## Macaca fascicularis EF-hand domain-containing protein (PDCD6) [A0A7N9CSF3]

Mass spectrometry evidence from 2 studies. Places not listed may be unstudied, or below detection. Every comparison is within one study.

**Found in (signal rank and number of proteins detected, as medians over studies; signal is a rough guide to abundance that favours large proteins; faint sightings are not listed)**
• spinal cord	#780 of 5200 (1 study)
• cerebral cortex	#1400 of 5300 (1 study)

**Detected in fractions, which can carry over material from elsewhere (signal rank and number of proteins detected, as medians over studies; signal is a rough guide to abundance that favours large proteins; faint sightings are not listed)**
• cerebral cortex, synaptosomes	#1000 of 7900 (1 study)